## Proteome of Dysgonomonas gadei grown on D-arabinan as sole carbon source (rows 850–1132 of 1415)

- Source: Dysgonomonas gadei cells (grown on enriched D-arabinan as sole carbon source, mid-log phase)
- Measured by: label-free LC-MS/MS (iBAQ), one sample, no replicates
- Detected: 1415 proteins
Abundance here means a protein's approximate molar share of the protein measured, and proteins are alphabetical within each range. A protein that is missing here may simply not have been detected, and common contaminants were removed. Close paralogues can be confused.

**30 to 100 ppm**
L-arabinose isomerase (araA); D-alanine--D-alanine ligase (ddl); Peptide deformylase (def); Formate--tetrahydrofolate ligase (fhs); Glutamine--fructose-6-phosphate aminotransferase [isomerizing] (glmS); Histidinol-phosphate aminotransferase (hisC); Imidazole glycerol phosphate synthase subunit HisH (hisH); Glyco_trans_2-like domain-containing protein (HMPREF9455_00002); Carboxynorspermidine decarboxylase (HMPREF9455_00032); DegT/DnrJ/EryC1/StrS aminotransferase (HMPREF9455_00043); Single-stranded-DNA-specific exonuclease RecJ (HMPREF9455_00164); Hemolysin (HMPREF9455_00173); Glycosyltransferase subfamily 4-like N-terminal domain-containing protein (HMPREF9455_00191); Phenylacetate-coenzyme A ligase (HMPREF9455_00261); Acyl-ACP thioesterase (HMPREF9455_00311); Plug domain-containing protein (HMPREF9455_00343); Fimbrillin_C domain-containing protein (HMPREF9455_00430); D-isomer specific 2-hydroxyacid dehydrogenase catalytic domain-containing protein (HMPREF9455_00559); ABC transporter domain-containing protein (HMPREF9455_00728).
HTH deoR-type domain-containing protein (HMPREF9455_00872); OMP_b-brl_2 domain-containing protein (HMPREF9455_00916); Phosphoglycerate mutase (HMPREF9455_00917); FGE-sulfatase domain-containing protein (HMPREF9455_00939); FGE-sulfatase domain-containing protein (HMPREF9455_01013); Porin (HMPREF9455_01017); Uncharacterized protein (HMPREF9455_01028); MurNAc-LAA domain-containing protein (HMPREF9455_01102); DNA recombination protein RmuC (HMPREF9455_01143); RCK C-terminal domain-containing protein (HMPREF9455_01192); PS_pyruv_trans domain-containing protein (HMPREF9455_01204); Gfo/Idh/MocA-like oxidoreductase N-terminal domain-containing protein (HMPREF9455_01257); LysM domain-containing protein (HMPREF9455_01279); Glycoside hydrolase family 125 protein (HMPREF9455_01424); Big_5 domain-containing protein (HMPREF9455_01447); DUF3332 domain-containing protein (HMPREF9455_01453); Adhesin domain-containing protein (HMPREF9455_01493); site-specific DNA-methyltransferase (adenine-specific) (HMPREF9455_01656); Transcriptional regulator (HMPREF9455_01702).
Glyco_trans_2-like domain-containing protein (HMPREF9455_01796); PA14 domain-containing protein (HMPREF9455_01905); Uncharacterized protein (HMPREF9455_01924); HTH marR-type domain-containing protein (HMPREF9455_01928); Uncharacterized protein (HMPREF9455_02023); Cytochrome d ubiquinol oxidase, subunit I (HMPREF9455_02033); Peptidase M16 N-terminal domain-containing protein (HMPREF9455_02042); Phosphate-binding protein (HMPREF9455_02045); 2-phosphosulfolactate phosphatase (HMPREF9455_02096); Pesticidal protein Cry15Aa (HMPREF9455_02180); Glycerol-3-phosphate dehydrogenase (HMPREF9455_02188); GHL10 domain-containing protein (HMPREF9455_02206); Endo/exonuclease/phosphatase domain-containing protein (HMPREF9455_02219); THUMP domain-containing protein (HMPREF9455_02221); Ppx-GppA domain-containing protein (HMPREF9455_02260); GFO_IDH_MocA domain-containing protein (HMPREF9455_02278); Uncharacterized protein (HMPREF9455_02470); Agmatine deiminase (HMPREF9455_02568); ABC-2 type transporter transmembrane domain-containing protein (HMPREF9455_02615).
Cupin_2 domain-containing protein (HMPREF9455_02631); FtsK domain-containing protein (HMPREF9455_02692); Esterase (HMPREF9455_02698); Outer membrane protein beta-barrel domain-containing protein (HMPREF9455_02736); Stress-response A/B barrel domain-containing protein (HMPREF9455_02748); RDD domain-containing protein (HMPREF9455_02806); S1 motif domain-containing protein (HMPREF9455_02819); 4-alpha-glucanotransferase (HMPREF9455_02852); AAA+ ATPase domain-containing protein (HMPREF9455_02861); DUF1573 domain-containing protein (HMPREF9455_02903); Aminotran_1_2 domain-containing protein (HMPREF9455_02918); Epimerase domain-containing protein (HMPREF9455_02952); Peptidase_S9 domain-containing protein (HMPREF9455_02957); Rieske domain-containing protein (HMPREF9455_03000); ABC transporter domain-containing protein (HMPREF9455_03029); Smr domain-containing protein (HMPREF9455_03200); Polyprenyl synthetase (HMPREF9455_03221); 3-5 exonuclease domain-containing protein (HMPREF9455_03256); SIS domain-containing protein (HMPREF9455_03267).
Peptidase M24 domain-containing protein (HMPREF9455_03307); Polymerase nucleotidyl transferase domain-containing protein (HMPREF9455_03334); TPR_REGION domain-containing protein (HMPREF9455_03380); OMP_b-brl_2 domain-containing protein (HMPREF9455_03619); ABC-2 type transporter transmembrane domain-containing protein (HMPREF9455_03620); Indole-3-glycerol phosphate synthase (HMPREF9455_03638); Uncharacterized protein (HMPREF9455_03644); Glycosyl transferase family 1 domain-containing protein (HMPREF9455_03645); Cation transporter (HMPREF9455_03680); HMA domain-containing protein (HMPREF9455_03684); D-mannonate oxidoreductase (HMPREF9455_03754); Calcium-translocating P-type ATPase, PMCA-type (HMPREF9455_03834); Nudix hydrolase domain-containing protein (HMPREF9455_03839); TldD protein (HMPREF9455_03873); PlsC domain-containing protein (HMPREF9455_03887); Cell division protein FtsX (HMPREF9455_03901); UPF0246 protein HMPREF9455_03914 (HMPREF9455_03914); PfkB domain-containing protein (HMPREF9455_03924); Aminopeptidase (HMPREF9455_03926).
PKS_KS domain-containing protein (HMPREF9455_03973); Mur_ligase_M domain-containing protein (HMPREF9455_04068); PHB domain-containing protein (HMPREF9455_04072); HTH luxR-type domain-containing protein (HMPREF9455_04107); UDP-N-acetylmuramate--L-alanine ligase (murC); UDP-N-acetylglucosamine--N-acetylmuramyl-(pentapeptide) pyrophosphoryl-undecaprenol N-acetylglucosamine transferase (murG); DNA mismatch repair protein MutS (mutS); Glutamine-dependent NAD(+) synthetase (nadE); Erythronate-4-phosphate dehydrogenase (pdxB); Nicotinate phosphoribosyltransferase (pncB); DNA polymerase I (polA); Peptide chain release factor 3 (prfC); Glutamate 5-kinase (proB); Probable dual-specificity RNA methyltransferase RlmN (rlmN); Thiamine-phosphate synthase (thiE); Uronate isomerase (uxaC); Mannonate dehydratase (uxuA).

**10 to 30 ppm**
N-acetyl-gamma-glutamyl-phosphate reductase (argC); Shikimate kinase (aroK); Cobyric acid synthase (cobQ); Copper homeostasis protein CutC (cutC); DNA primase (dnaG); Probable GTP-binding protein EngB (engB); GTPase Era (era); Bifunctional protein FolD (folD); Fumarate hydratase class II (fumC); Guanylate kinase (gmk); GTPase HflX (hflX).
DDH domain-containing protein (HMPREF9455_00010); UvrABC system protein A (HMPREF9455_00017); AFP-like domain-containing protein (HMPREF9455_00054); SGNH hydrolase-type esterase domain-containing protein (HMPREF9455_00076); DUF4595 domain-containing protein (HMPREF9455_00130); Replicative DNA helicase (HMPREF9455_00208); DNA-3-methyladenine glycosylase I (HMPREF9455_00241); Transket_pyr domain-containing protein (HMPREF9455_00247); CN hydrolase domain-containing protein (HMPREF9455_00257); Aminotran_1_2 domain-containing protein (HMPREF9455_00260); RagB/SusD domain-containing protein (HMPREF9455_00420).
TonB-dependent receptor plug domain-containing protein (HMPREF9455_00421); PKS_ER domain-containing protein (HMPREF9455_00448); Lactamase_B domain-containing protein (HMPREF9455_00480); AP_endonuc_2 domain-containing protein (HMPREF9455_00483); FAD-binding FR-type domain-containing protein (HMPREF9455_00675); Alkaline phosphatase (HMPREF9455_00679); HD domain-containing protein (HMPREF9455_00747); DNA polymerase III subunit alpha (HMPREF9455_00752); TPR_REGION domain-containing protein (HMPREF9455_00890); DUF1349 domain-containing protein (HMPREF9455_00904); Pseudouridine synthase (HMPREF9455_00908).
Thioesterase domain-containing protein (HMPREF9455_00914); Outer membrane protein beta-barrel domain-containing protein (HMPREF9455_00941); B558 family succinate dehydrogenase (Or fumarate reductase) cytochrome B subunit (HMPREF9455_00948); dTDP-glucose 4,6-dehydratase (HMPREF9455_00968); Lipoprotein (HMPREF9455_00985); Gliding motility-associated protein GldM (HMPREF9455_01011); AAA domain-containing protein (HMPREF9455_01015); PBPb domain-containing protein (HMPREF9455_01016); Alkaline phosphatase (HMPREF9455_01082); HAD family phosphatase (HMPREF9455_01095); Riboflavin biosynthesis protein (HMPREF9455_01096).
TonB C-terminal domain-containing protein (HMPREF9455_01110); PPIase cyclophilin-type domain-containing protein (HMPREF9455_01158); Uncharacterized protein (HMPREF9455_01190); Glycosyl transferase family 1 domain-containing protein (HMPREF9455_01200); Uncharacterized protein (HMPREF9455_01227); GH3 auxin-responsive promoter (HMPREF9455_01232); PDZ domain-containing protein (HMPREF9455_01239); DNA repair protein RecN (HMPREF9455_01295); Polysaccharide export protein N-terminal domain-containing protein (HMPREF9455_01321); Polysaccharide export protein N-terminal domain-containing protein (HMPREF9455_01322); Pyr_redox_2 domain-containing protein (HMPREF9455_01343).
Lactamase_B domain-containing protein (HMPREF9455_01347); PUA domain-containing protein (HMPREF9455_01393); HTH OST-type domain-containing protein (HMPREF9455_01450); Histidine ammonia-lyase (HMPREF9455_01473); PpiC domain-containing protein (HMPREF9455_01516); HTH lacI-type domain-containing protein (HMPREF9455_01577); YhcH/YjgK/YiaL family protein (HMPREF9455_01593); DUF5110 domain-containing protein (HMPREF9455_01685); CzcA family heavy metal efflux pump (HMPREF9455_01719); Oxidored_FMN domain-containing protein (HMPREF9455_01751); L-aspartate oxidase (HMPREF9455_01771).
OmpA-like domain-containing protein (HMPREF9455_01807); Cysteine desulfurase (HMPREF9455_01819); Uncharacterized protein (HMPREF9455_01859); Fe/B12 periplasmic-binding domain-containing protein (HMPREF9455_01892); Tetratricopeptide repeat protein (HMPREF9455_01906); 3-oxoacyl-[acyl-carrier-protein] synthase 3 (HMPREF9455_01918); N-acetyltransferase domain-containing protein (HMPREF9455_01979); 5-formyltetrahydrofolate cyclo-ligase (HMPREF9455_01999); DNA topoisomerase (ATP-hydrolyzing) (HMPREF9455_02001); Carbonic anhydrase (HMPREF9455_02022); ABC transporter domain-containing protein (HMPREF9455_02024).
Mechanosensing system component YbdG (HMPREF9455_02040); DNA-binding response regulator (HMPREF9455_02050); Abhydrolase_3 domain-containing protein (HMPREF9455_02060); Uncharacterized protein (HMPREF9455_02061); Aminotransferase (HMPREF9455_02076); prephenate dehydratase (HMPREF9455_02077); 4Fe-4S ferredoxin-type domain-containing protein (HMPREF9455_02102); DUF3868 domain-containing protein (HMPREF9455_02104); AsmA domain-containing protein (HMPREF9455_02112); Transport permease protein (HMPREF9455_02142); Anaerobic glycerol-3-phosphate dehydrogenase subunit C (HMPREF9455_02186).
Glycerol-3-phosphate dehydrogenase, anaerobic, B subunit (HMPREF9455_02187); Uncharacterized protein (HMPREF9455_02240); HTH araC/xylS-type domain-containing protein (HMPREF9455_02280); PfkB domain-containing protein (HMPREF9455_02291); Dihydrolipoyl dehydrogenase (HMPREF9455_02296); SAF domain-containing protein (HMPREF9455_02323); Outer membrane protein beta-barrel domain-containing protein (HMPREF9455_02372); ABC transporter domain-containing protein (HMPREF9455_02388); RagB/SusD domain-containing protein (HMPREF9455_02411); DUF1080 domain-containing protein (HMPREF9455_02417); Peptidase_M22 domain-containing protein (HMPREF9455_02559).
Alanine racemase (HMPREF9455_02578); Alpha-2-macroglobulin domain-containing protein (HMPREF9455_02589); TPR_REGION domain-containing protein (HMPREF9455_02599); Gfo/Idh/MocA-like oxidoreductase N-terminal domain-containing protein (HMPREF9455_02611); 3-deoxy-D-manno-octulosonic acid transferase (HMPREF9455_02751); Peptidase S9 prolyl oligopeptidase catalytic domain-containing protein (HMPREF9455_02807); TonB-dependent receptor plug domain-containing protein (HMPREF9455_02830); dTDP-4-dehydrorhamnose 3,5-epimerase (HMPREF9455_02869); ABM domain-containing protein (HMPREF9455_02892); Thioredoxin domain-containing protein (HMPREF9455_02897); A2M domain-containing protein (HMPREF9455_02905).
Outer membrane protein beta-barrel domain-containing protein (HMPREF9455_02928); DUF5050 domain-containing protein (HMPREF9455_02951); arginine deiminase (HMPREF9455_02959); Glycosyl transferase (HMPREF9455_02972); LVIVD repeat-containing protein (HMPREF9455_03002); Pilus formation protein N-terminal domain-containing protein (HMPREF9455_03141); SGNH_hydro domain-containing protein (HMPREF9455_03156); SpoU_methylase domain-containing protein (HMPREF9455_03191); Heptosyltransferase (HMPREF9455_03217); Glutaminyl-tRNA synthetase (HMPREF9455_03224); Tyrosine specific protein phosphatases domain-containing protein (HMPREF9455_03226).
DUF5063 domain-containing protein (HMPREF9455_03257); Plug domain-containing protein (HMPREF9455_03290); Adhesin domain-containing protein (HMPREF9455_03294); DUF1080 domain-containing protein (HMPREF9455_03325); Alpha-1,6-mannanase (HMPREF9455_03357); DUF2314 domain-containing protein (HMPREF9455_03447); NurA domain-containing protein (HMPREF9455_03485); Radical SAM core domain-containing protein (HMPREF9455_03509); PNP_UDP_1 domain-containing protein (HMPREF9455_03526); HTH tetR-type domain-containing protein (HMPREF9455_03530); Endo/exonuclease/phosphatase domain-containing protein (HMPREF9455_03573).
Rhomboid domain-containing protein (HMPREF9455_03575); Lipocalin-like domain-containing protein (HMPREF9455_03605); Flavodoxin_2 domain-containing protein (HMPREF9455_03636); ACT domain-containing protein (HMPREF9455_03643); N-acetyltransferase domain-containing protein (HMPREF9455_03669); HMA domain-containing protein (HMPREF9455_03685); ABC transporter ATP-binding protein (HMPREF9455_03860); Sulfatase domain-containing protein (HMPREF9455_03864); ATP-grasp domain-containing protein (HMPREF9455_03882); Glutamine amidotransferase type-1 domain-containing protein (HMPREF9455_03931); OMP_b-brl_2 domain-containing protein (HMPREF9455_03941).
Nitroreductase domain-containing protein (HMPREF9455_03945); Histidine kinase domain-containing protein (HMPREF9455_03948); Inositol-1-monophosphatase (HMPREF9455_03976); Response regulatory domain-containing protein (HMPREF9455_04003); Glyco_trans_2-like domain-containing protein (HMPREF9455_04120); Glycosyl hydrolase family 109 protein 1 (HMPREF9455_04125); Peptidase_S9 domain-containing protein (HMPREF9455_04127); Imidazolonepropionase (hutI); 4-hydroxy-3-methylbut-2-enyl diphosphate reductase (ispH); 3-deoxy-manno-octulosonate cytidylyltransferase (kdsB); Lipoyl synthase (lipA).
2-succinyl-5-enolpyruvyl-6-hydroxy-3-cyclohexene-1-carboxylate synthase (menD); Demethylmenaquinone methyltransferase (menG); tRNA-specific 2-thiouridylase MnmA (mnmA); tRNA modification GTPase MnmE (mnmE); tRNA uridine 5-carboxymethylaminomethyl modification enzyme MnmG (mnmG); UDP-N-acetylenolpyruvoylglucosamine reductase (murB); N-acetylmuramic acid 6-phosphate etherase (murQ); Endonuclease MutS2 (mutS2); Pyridoxine/pyridoxamine 5-phosphate oxidase (pdxH); Peptide chain release factor 1 (prfA); Gamma-glutamyl phosphate reductase (proA).
Ribosomal protein S12 methylthiotransferase RimO (rimO); Holliday junction ATP-dependent DNA helicase RuvA (ruvA); Succinate--CoA ligase (sucD); Queuine tRNA-ribosyltransferase (tgt); tRNA N6-adenosine threonylcarbamoyltransferase (tsaD); Endoribonuclease YbeY (ybeY).